Drosophila melanogaster Rpt4R – AT06668p [Q9VTQ9]

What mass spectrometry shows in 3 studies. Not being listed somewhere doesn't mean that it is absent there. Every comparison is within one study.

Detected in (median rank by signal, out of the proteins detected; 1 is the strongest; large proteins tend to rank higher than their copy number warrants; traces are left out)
  testis  no. 280 of 5700 (1 study)
  prepupa  no. 4600 of 6900 (1 study)

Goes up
  dissected guts of adult male Drosophila melanogaster; P. entomophila infection (16 h) vs uninfected: 2x (n=5)
  dissected guts of adult female Drosophila melanogaster; P. entomophila infection (16 h) vs uninfected: 2.3x (n=5)